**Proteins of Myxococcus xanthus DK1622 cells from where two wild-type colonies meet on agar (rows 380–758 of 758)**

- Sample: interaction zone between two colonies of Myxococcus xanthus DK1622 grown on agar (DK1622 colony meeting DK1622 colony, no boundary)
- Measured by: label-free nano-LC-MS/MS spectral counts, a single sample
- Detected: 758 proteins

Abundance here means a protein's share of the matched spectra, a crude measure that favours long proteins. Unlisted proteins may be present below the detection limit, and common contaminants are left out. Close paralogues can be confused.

| gene | protein | amount (ppm) |
| --- | --- | --- |
| HNV28_21510 | Efflux RND transporter periplasmic adaptor subunit | 680 |
| rocD | ornithine aminotransferase | 680 |
| HNV28_29825 | Superoxide dismutase | 680 |
| glyQ | Glycine--tRNA ligase alpha subunit | 680 |
| HNV28_16430 | MBL fold metallo-hydrolase | 680 |
| HNV28_11125 | LysR family transcriptional regulator | 680 |
| HNV28_34070 | SDR family oxidoreductase | 680 |
| HNV28_13825 | Pectinacetylesterase | 680 |
| HNV28_15595 | Tetratricopeptide repeat protein | 680 |
| actP | Cation/acetate symporter ActP | 680 |
| BHS09_33000 | Ligand-gated channel protein | 680 |
| HNV28_04435 | Thioredoxin domain-containing protein | 680 |
| tps | Development-specific protein S | 680 |
| maiA | Maleylacetoacetate isomerase | 680 |
| BHS09_07720 | DNA starvation/stationary phase protection protein | 680 |
| BHS09_19820 | Acyltransferase | 680 |
| BHS09_12460 | Uncharacterized protein | 680 |
| HNV28_36230 | Phytase | 680 |
| tyrS | Tyrosine--tRNA ligase | 680 |
| HNV28_04190 | S-(hydroxymethyl)glutathione dehydrogenase | 680 |
| HNV28_30685 | Zf-TFIIB domain-containing protein | 680 |
| HNV28_25065 | Tetratricopeptide repeat protein | 680 |
| BHS09_03315 | Amidohydrolase 3 domain-containing protein | 680 |
| mxan5595 | Biotin carboxylase | 680 |
| BHS09_14315 | Acyl-CoA dehydrogenase | 680 |
| rplM | Large ribosomal subunit protein uL13 | 680 |
| BHS09_35600 | Lipoprotein | 680 |
| BHS09_23615 | 3-oxoacyl-[acyl-carrier-protein] synthase 2 | 680 |
| BHS09_23630 | Malonyl CoA-acyl carrier protein transacylase | 680 |
| BHS09_21655 | L-erythro-3,5-diaminohexanoate dehydrogenase | 680 |
| purH | Bifunctional purine biosynthesis protein PurH | 680 |
| BHS09_11545 | Peptide transporter | 680 |
| BHS09_04740 | 2-hydroxymuconic semialdehyde dehydrogenase | 680 |
| HNV28_24470 | Outer membrane protein beta-barrel domain-containing protein | 680 |
| HNV28_29405 | Lipoprotein | 680 |
| HNV28_18130 | TolC family protein | 680 |
| HNV28_15155 | Lipoprotein | 680 |
| HNV28_06480 | Alpha/beta hydrolase | 680 |
| BHS09_14450 | Peptidase S1 | 680 |
| rpsM | Small ribosomal subunit protein uS13 | 680 |
| rpsB | Small ribosomal subunit protein uS2 | 680 |
| HNV28_36610 | TonB family protein | 680 |
| HNV28_29000 | Biopolymer transporter ExbD | 680 |
| HNV28_22230 | 4Fe-4S dicluster domain-containing protein | 680 |
| HNV28_21635 | Decarboxylase | 680 |
| HNV28_21555 | Long-chain fatty acid--CoA ligase | 680 |
| nadE | Glutamine-dependent NAD(+) synthetase | 680 |
| HNV28_06530 | PLP-dependent aminotransferase family protein | 680 |
| HNV28_00895 | Cyclohex-1-ene-1-carbonyl-CoA dehydrogenase | 680 |
| HNV28_32745 | FAD-dependent oxidoreductase | 680 |
| HNV28_31945 | Uncharacterized protein | 680 |
| BHS09_05550 | NADH dehydrogenase | 680 |
| ahpD | Alkyl hydroperoxide reductase AhpD | 680 |
| HNV28_08790 | M3 family metallopeptidase | 680 |
| fghA | S-formylglutathione hydrolase | 680 |
| HNV28_03950 | Aldo/keto reductase | 680 |
| hppD | 4-hydroxyphenylpyruvate dioxygenase | 680 |
| HNV28_02675 | FAD-binding oxidoreductase | 680 |
| BHS09_11790 | Uncharacterized protein | 680 |
| rplR | Large ribosomal subunit protein uL18 | 680 |
| HNV28_00920 | 3-hydroxybutyryl-CoA dehydrogenase | 680 |
| BHS09_04910 | 6-phosphogluconate dehydrogenase, decarboxylating | 680 |
| HNV28_08815 | OmpH family outer membrane protein | 680 |
| tig | Trigger factor | 680 |
| BHS09_24590 | AAA family ATPase | 680 |
| nadA | Quinolinate synthase | 680 |
| BHS09_18695 | Succinyl-CoA--3-ketoacid-CoA transferase | 680 |
| BHS09_14490 | Flagellar motor protein MotA | 680 |
| BHS09_36630 | Short chain dehydrogenase | 680 |
| BHS09_32570 | Biopolymer transporter ExbD | 680 |
| BHS09_27645 | Lipase | 680 |
| secD | Protein translocase subunit SecD | 680 |
| BHS09_21945 | Fructose-1,6-bisphosphatase | 680 |
| argS | Arginine--tRNA ligase | 680 |
| BHS09_15280 | Peptidase M1 membrane alanine aminopeptidase domain-containing protein | 680 |
| BHS09_11730 | Flagellar hook-length control protein-like C-terminal domain-containing protein | 680 |
| BHS09_07550 | AMP-dependent synthetase | 680 |
| BHS09_25755 | Aminopeptidase N | 680 |
| BHS09_32420 | Arginine N-succinyltransferase | 680 |
| rpsS | Small ribosomal subunit protein uS19 | 680 |
| rpsG | Small ribosomal subunit protein uS7 | 680 |
| BHS09_17895 | NADPH-dependent ferric siderophore reductase | 680 |
| BHS09_34360 | Peptidyl-prolyl cis-trans isomerase | 680 |
| BHS09_21190 | Patatin | 680 |
| BHS09_25775 | Tol-pal system protein | 680 |
| HNV28_07685 | Acyl-CoA thioesterase | 550 |
| rpsO | Small ribosomal subunit protein uS15 | 550 |
| tssB | Type VI secretion system contractile sheath small subunit | 550 |
| BHS09_31915 | STAS/SEC14 domain-containing protein | 550 |
| BHS09_14745 | Ferredoxin | 550 |
| HNV28_13045 | Peptidyl-prolyl cis-trans isomerase | 550 |
| BHS09_32585 | Transporter | 550 |
| Q84FC3 | Nucleotide sugar dehydratase | 550 |
| Q84FC8 | GTPase regulator | 550 |
| BHS09_19800 | Tetratricopeptide repeat protein | 550 |
| secF | Protein-export membrane protein SecF | 550 |
| rplI | Large ribosomal subunit protein bL9 | 550 |
| BHS09_28855 | Biotin carboxylase | 550 |
| aco | Acyl-CoA oxidase | 550 |
| rpoN | RNA polymerase sigma-54 factor | 550 |
| BHS09_12625 | CarD family transcriptional regulator | 550 |
| icl | Isocitrate lyase | 550 |
| frzZ | Chemotactic response regulator | 550 |
| BHS09_22900 | Polymer-forming cytoskeletal protein | 550 |
| cglE | Adventurous gliding motility protein CglE | 550 |
| BHS09_18735 | Enoyl-CoA hydratase | 550 |
| rplJ | Large ribosomal subunit protein uL10 | 550 |
| BHS09_05610 | Response regulator | 550 |
| BHS09_05480 | PTS fructose transporter subunit IIA | 550 |
| HNV28_21970 | Outer membrane beta-barrel protein | 550 |
| BHS09_03410 | Oxidoreductase | 550 |
| BHS09_05505 | Succinate dehydrogenase | 550 |
| rplO | Large ribosomal subunit protein uL15 | 550 |
| frzS | Response regulator homolog | 550 |
| BHS09_36930 | Serine/threonine protein kinase | 550 |
| BHS09_28955 | Type IV pili twitching motility protein PilT | 550 |
| BHS09_23185 | Sec translocon accessory complex subunit YajC | 550 |
| BHS09_05920 | Ethanolamine utilization protein EutJ | 550 |
| BHS09_33380 | Lipoprotein | 550 |
| BHS09_34355 | Thioredoxin | 550 |
| BHS09_23625 | 3-oxoacyl-[acyl-carrier-protein] reductase | 550 |
| BHS09_12660 | DUF507 domain-containing protein | 550 |
| BHS09_35460 | Probable transcriptional regulatory protein BHS09_35460 | 550 |
| BHS09_05395 | Uncharacterized protein | 550 |
| BHS09_01235 | Aminotransferase class V | 550 |
| BHS09_20360 | Polyhydroxyalkanoic acid system protein | 550 |
| HNV28_32395 | Lipoprotein | 550 |
| HNV28_23720 | PorV/PorQ family protein | 550 |
| HNV28_15325 | HYR domain-containing protein | 550 |
| apaG | Protein ApaG | 550 |
| HNV28_05750 | Lipoprotein | 550 |
| HNV28_03225 | Ferritin | 550 |
| bacP | Bactofilin BacP | 550 |
| HNV28_28740 | Phasin family protein | 550 |
| HNV28_29340 | FHA domain-containing protein | 550 |
| HNV28_20375 | SbsA Ig-like domain-containing protein | 550 |
| BHS09_18580 | Dehydrogenase | 550 |
| BHS09_19540 | ATPase | 550 |
| HNV28_02925 | Secreted protein | 550 |
| adk | Adenylate kinase | 550 |
| HNV28_01765 | M2 family metallopeptidase | 550 |
| HNV28_11390 | Carbon-nitrogen hydrolase family protein | 550 |
| HNV28_10760 | Lipoprotein | 550 |
| HNV28_17950 | Universal stress protein | 550 |
| HNV28_21140 | Acyl-CoA dehydrogenase | 550 |
| rho | Transcription termination factor Rho | 550 |
| HNV28_29170 | Insulinase family protein | 550 |
| HNV28_31240 | Cysteine synthase A | 550 |
| HNV28_33065 | Alpha/beta hydrolase | 550 |
| HNV28_33380 | TolC family protein | 550 |
| HNV28_32740 | FAD-dependent oxidoreductase | 550 |
| HNV28_33605 | Transcriptional regulator | 550 |
| HNV28_33375 | Efflux RND transporter periplasmic adaptor subunit | 550 |
| HNV28_33480 | Peptidylprolyl isomerase | 550 |
| HNV28_35665 | ABC transporter substrate-binding protein | 550 |
| HNV28_35520 | Dihydrodipicolinate reductase | 550 |
| HNV28_10775 | ABC transporter substrate-binding protein | 550 |
| HNV28_05715 | Thiol reductase thioredoxin | 550 |
| HNV28_01105 | Alginate export domain-containing protein | 550 |
| nusG | Transcription termination/antitermination protein NusG | 550 |
| rplV | Large ribosomal subunit protein uL22 | 550 |
| atpC | ATP synthase epsilon chain | 550 |
| BHS09_21530 | TIGR04563 family protein | 550 |
| pyrH | Uridylate kinase | 550 |
| HNV28_29765 | Threonine ammonia-lyase | 550 |
| HNV28_16170 | Outer membrane protein beta-barrel domain-containing protein | 550 |
| HNV28_13080 | Enoyl-CoA hydratase | 550 |
| HNV28_00580 | Lipoprotein | 550 |
| BHS09_14740 | aspartate-semialdehyde dehydrogenase | 550 |
| HNV28_00035 | AMP-binding protein | 550 |
| tesB | Acyl-CoA thioesterase 2 | 550 |
| pyrB | Aspartate carbamoyltransferase | 550 |
| mxcH | TonB-dependent siderophore myxochelin receptor MxcH | 550 |
| HNV28_03180 | SRPBCC family protein | 550 |
| HNV28_03695 | DUF2147 domain-containing protein | 550 |
| hutI | Imidazolonepropionase | 550 |
| HNV28_10715 | Kef family K(+) transporter | 550 |
| BHS09_14340 | Alpha-2-macroglobulin | 550 |
| rpsH | Small ribosomal subunit protein uS8 | 550 |
| hisS | Histidine--tRNA ligase | 550 |
| BHS09_18540 | Cyclohex-1-ene-1-carbonyl-CoA dehydrogenase | 550 |
| BHS09_17030 | Aspartokinase | 550 |
| BHS09_12305 | PKD domain-containing protein | 550 |
| BHS09_06310 | Patatin | 550 |
| BHS09_05500 | Single-stranded DNA-binding protein | 550 |
| secY | Protein translocase subunit SecY | 550 |
| BHS09_35070 | Aldehyde dehydrogenase | 550 |
| BHS09_32025 | Long-chain fatty acid--CoA ligase | 550 |
| BHS09_31255 | histidine kinase | 550 |
| BHS09_20350 | Uncharacterized protein | 550 |
| BHS09_29235 | Molybdenum metabolism regulator | 550 |
| HNV28_13515 | Lipoprotein | 550 |
| BHS09_23510 | Starch-binding protein | 550 |
| thiG | Thiazole synthase | 550 |
| psd | Phosphatidylserine decarboxylase proenzyme | 550 |
| HNV28_26170 | Dienelactone hydrolase family protein | 550 |
| nuoL | NADH-quinone oxidoreductase subunit L | 550 |
| ruvB | Holliday junction branch migration complex subunit RuvB | 550 |
| HNV28_21235 | ABC transporter substrate-binding protein | 550 |
| HNV28_25155 | DNA topoisomerase (ATP-hydrolyzing) | 550 |
| BHS09_11350 | GNAT family N-acetyltransferase | 550 |
| HNV28_30905 | YicC family protein | 550 |
| HNV28_31215 | TolC family protein | 550 |
| HNV28_36605 | Lipoprotein | 550 |
| BHS09_00590 | SGNH/GDSL hydrolase family protein | 550 |
| obg | GTPase Obg | 550 |
| BHS09_09110 | Uncharacterized protein | 550 |
| icmF | Fused isobutyryl-CoA mutase | 550 |
| BHS09_10890 | Methyltransferase | 550 |
| BHS09_13745 | DUF885 domain-containing protein | 410 |
| BHS09_23480 | Nucleoside triphosphate pyrophosphohydrolase | 410 |
| BHS09_12560 | Phosphatidic acid phosphatase | 410 |
| BHS09_11425 | M18 family aminopeptidase | 410 |
| BHS09_13050 | AMIN domain-containing protein | 410 |
| BHS09_13740 | Helicase | 410 |
| BHS09_14475 | Peptidoglycan-binding protein | 410 |
| BHS09_33280 | Uncharacterized protein | 410 |
| BHS09_25225 | Cell envelope biogenesis protein TolA | 410 |
| BHS09_25555 | Peptidase M20 | 410 |
| BHS09_28545 | PspA/IM30 family protein | 410 |
| difD | Defective in fruiting DifD | 410 |
| BHS09_30810 | Peptidylprolyl isomerase | 410 |
| rpsI | Small ribosomal subunit protein uS9 | 410 |
| BHS09_09700 | Uncharacterized protein | 410 |
| BHS09_25240 | Efflux transporter periplasmic adaptor subunit | 410 |
| BHS09_04710 | Short-chain dehydrogenase | 410 |
| BHS09_25245 | RND transporter | 410 |
| BHS09_19550 | Acyl-CoA dehydrogenase | 410 |
| stkORF673 | Uncharacterized protein stkORF673 | 410 |
| BHS09_18130 | Polyprenyl synthetase | 410 |
| BHS09_20425 | DUF2336 domain-containing protein | 410 |
| BHS09_21025 | Hydroxymethylglutaryl-CoA synthase | 410 |
| BHS09_19915 | 2-alkenal reductase | 410 |
| BHS09_21845 | non-specific serine/threonine protein kinase | 410 |
| BHS09_23595 | Riboflavin biosynthesis protein RibD | 410 |
| serC | Phosphoserine aminotransferase | 410 |
| rplY | Large ribosomal subunit protein bL25 | 410 |
| BHS09_35265 | Molecular chaperone DnaK | 410 |
| clpB | Chaperone protein ClpB | 410 |
| BHS09_27080 | Cytochrome B6 | 410 |
| BHS09_28100 | Acyl-CoA dehydrogenase | 410 |
| BHS09_27665 | CENP-V/GFA domain-containing protein | 410 |
| BHS09_29630 | Tetratricopeptide repeat protein | 410 |
| BHS09_31725 | SsnA protein | 410 |
| BHS09_30185 | Enoyl-[acyl-carrier-protein] reductase | 410 |
| queC | 7-cyano-7-deazaguanine synthase | 410 |
| BHS09_33385 | ABC transporter ATP-binding protein | 410 |
| lon1 | Lon protease 1 | 410 |
| BHS09_25420 | Uracil phosphoribosyltransferase | 410 |
| digR | DigR | 410 |
| Q4VPT7 | ATP-dependent RNA helicase | 410 |
| HNV28_27750 | Uncharacterized protein | 410 |
| HNV28_36320 | MCE family protein | 410 |
| BHS09_11705 | Type III secretion protein | 410 |
| def | Peptide deformylase | 410 |
| BHS09_30430 | Cytochrome C oxidase Cbb3 | 410 |
| BHS09_33370 | Uncharacterized protein | 410 |
| BHS09_32995 | Lipoprotein | 410 |
| BHS09_01910 | Alcohol dehydrogenase | 410 |
| BHS09_08380 | Deoxyhypusine synthase | 410 |
| BHS09_11815 | Lipoprotein | 410 |
| BHS09_12065 | PmbA | 410 |
| BHS09_12805 | Lipoprotein | 410 |
| BHS09_15000 | Uncharacterized protein | 410 |
| BHS09_18510 | Hydroxymethylglutaryl-CoA lyase | 410 |
| BHS09_27985 | Acetyl-CoA carboxylase biotin carboxyl carrier protein subunit | 410 |
| aglT | Adventurous gliding protein T | 410 |
| BHS09_17295 | Pyruvate kinase | 410 |
| polA | DNA polymerase I | 410 |
| HNV28_21940 | 2-amino-3-carboxymuconate-6-semialdehyde decarboxylase | 410 |
| HNV28_16935 | Uncharacterized protein | 410 |
| BHS09_13225 | OsmC family protein | 410 |
| mglB | Dynein regulation protein LC7 | 410 |
| redG | Xaa-Pro aminopeptidase | 410 |
| hppA | Putative K(+)-stimulated pyrophosphate-energized sodium pump | 410 |
| pruA | L-glutamate gamma-semialdehyde dehydrogenase | 410 |
| BHS09_30630 | Glyoxalase | 410 |
| BHS09_31865 | Cupin | 410 |
| rpsP | Small ribosomal subunit protein bS16 | 410 |
| HNV28_32955 | Histidine phosphatase | 410 |
| ribB | 3,4-dihydroxy-2-butanone 4-phosphate synthase | 410 |
| rplB | Large ribosomal subunit protein uL2 | 410 |
| rapZ | RNase adapter RapZ | 410 |
| HNV28_33675 | NifU family protein | 410 |
| HNV28_34385 | CARDB domain-containing protein | 410 |
| HNV28_01110 | Peptidyl-prolyl cis-trans isomerase | 410 |
| HNV28_05135 | N-acetylmuramoyl-L-alanine amidase | 410 |
| HNV28_12660 | 4-vinyl reductase 4VR domain-containing protein | 410 |
| BHS09_18305 | Peptidase M16 | 410 |
| rpe | Ribulose-phosphate 3-epimerase | 410 |
| BHS09_17655 | M3 family oligoendopeptidase | 410 |
| HNV28_31800 | Hsp33 family molecular chaperone HslO | 410 |
| HNV28_13390 | TonB-dependent receptor | 410 |
| mutS2 | Endonuclease MutS2 | 410 |
| HNV28_16660 | Insulinase family protein | 410 |
| HNV28_16730 | VWA domain-containing protein | 410 |
| HNV28_16350 | AgmX/PglI C-terminal domain-containing protein | 410 |
| HNV28_16600 | Chemotaxis protein | 410 |
| HNV28_17075 | Lipoprotein | 410 |
| HNV28_18550 | Alpha/beta hydrolase | 410 |
| rraA | 4-hydroxy-4-methyl-2-oxoglutarate aldolase | 410 |
| gshB | Glutathione synthetase | 410 |
| HNV28_21590 | Imelysin family protein | 410 |
| HNV28_23810 | Teichoic acid biosynthesis protein | 410 |
| nuoI | NADH-quinone oxidoreductase subunit I | 410 |
| HNV28_26000 | Alpha-D-glucose phosphate-specific phosphoglucomutase | 410 |
| psuG | Pseudouridine-5'-phosphate glycosidase | 410 |
| HNV28_26710 | Zn-dependent oligopeptidase | 410 |
| HNV28_26990 | TonB-dependent receptor | 410 |
| HNV28_26685 | Crotonase/enoyl-CoA hydratase family protein | 410 |
| tgl | Social motility TPR repeat lipoprotein Tgl | 410 |
| HNV28_10600 | Pirin family protein | 410 |
| HNV28_09575 | PEGA domain-containing protein | 410 |
| msrB | Peptide methionine sulfoxide reductase MsrB | 410 |
| BHS09_29400 | Uncharacterized protein | 410 |
| menB | 1,4-dihydroxy-2-naphthoyl-CoA synthase | 410 |
| BHS09_18230 | Uncharacterized protein | 410 |
| BHS09_09185 | Nucleoid-associated protein BHS09_09185 | 410 |
| pheS | Phenylalanine--tRNA ligase alpha subunit | 410 |
| HNV28_18715 | Nuclear transport factor 2 family protein | 410 |
| apbC | Iron-sulfur cluster carrier protein | 410 |
| HNV28_01545 | histidine kinase | 410 |
| gmd | GDP-mannose 4,6-dehydratase | 410 |
| BHS09_14400 | Cell filamentation protein Fic | 410 |
| HNV28_07110 | non-specific serine/threonine protein kinase | 410 |
| rplN | Large ribosomal subunit protein uL14 | 410 |
| HNV28_01750 | Peptidyl-prolyl cis-trans isomerase | 410 |
| HNV28_02410 | Cytochrome P450 | 410 |
| nadC | Probable nicotinate-nucleotide pyrophosphorylase [carboxylating] | 410 |
| HNV28_03505 | Deoxyhypusine synthase | 410 |
| HNV28_03035 | Lipoprotein | 410 |
| HNV28_03850 | Uncharacterized protein | 410 |
| HNV28_03880 | HAD family hydrolase | 410 |
| HNV28_29585 | Prolyl oligopeptidase family serine peptidase | 410 |
| HNV28_32190 | NADPH:quinone oxidoreductase family protein | 410 |
| BHS09_17305 | Uncharacterized protein | 410 |
| A0A7Y4IPR1 | histidine kinase | 410 |
| BHS09_03055 | NADP-dependent succinic semialdehyde dehydrogenase | 410 |
| kynU | Kynureninase | 410 |
| BHS09_05350 | DUF2780 domain-containing protein | 410 |
| BHS09_06715 | FHA domain-containing protein | 410 |
| gpsA | Glycerol-3-phosphate dehydrogenase | 410 |
| glmS | Glutamine--fructose-6-phosphate aminotransferase [isomerizing] | 410 |
| BHS09_07010 | Peptidase M3 | 410 |
| BHS09_06120 | Glucosylglycerol-phosphate synthase | 410 |
| BHS09_07155 | Energy transducer TonB | 410 |
| BHS09_07150 | Flagellar motor protein MotA | 410 |
| BHS09_10830 | Phosphate transport regulator | 410 |
| BHS09_12290 | Segregation protein B | 410 |
| nuoH | NADH-quinone oxidoreductase subunit H | 410 |
| BHS09_12185 | Outer membrane beta-barrel domain-containing protein | 410 |
| BHS09_14685 | Methylenetetrahydrofolate reductase | 410 |
| tatA | Sec-independent protein translocase protein TatA | 410 |
| rplF | Large ribosomal subunit protein uL6 | 410 |
| rplE | Large ribosomal subunit protein uL5 | 410 |
| BHS09_16050 | Alpha/beta hydrolase | 410 |
| HNV28_33040 | HAMP domain-containing protein | 410 |
| HNV28_35835 | MMPL family transporter | 410 |
| HNV28_31365 | Sigma-54-dependent Fis family transcriptional regulator | 410 |
| ung | Uracil-DNA glycosylase | 410 |
| HNV28_36255 | Uncharacterized protein | 410 |
| HNV28_36120 | Hsp70 family protein | 410 |
| HNV28_37040 | Co-chaperone DjlA N-terminal domain-containing protein | 410 |
| HNV28_00155 | Di-heme enzyme | 410 |
| HNV28_01600 | Secretion system protein F | 410 |
| HNV28_07320 | Branched-chain amino acid ABC transporter permease | 410 |
| prfB | Peptide chain release factor 2 | 410 |
| thrC | Threonine synthase | 410 |
| A0A7Y4MRG5 | Peptidylprolyl isomerase | 410 |
| HNV28_30535 | Tetratricopeptide repeat protein | 410 |
| gltX | Glutamate--tRNA ligase | 410 |
| gyrA | DNA gyrase subunit A | 410 |
| HNV28_24380 | Quinol:cytochrome C oxidoreductase | 410 |
| HNV28_22315 | 3-hydroxyacyl-CoA dehydrogenase | 410 |
| HNV28_22655 | Aminotransferase class I/II-fold pyridoxal phosphate-dependent enzyme | 410 |
| HNV28_24385 | Uncharacterized protein | 410 |
| HNV28_25730 | Uncharacterized protein | 410 |
| rplA | Large ribosomal subunit protein uL1 | 410 |
| Q84FB7 | Biopolymer transporter ExbD | 410 |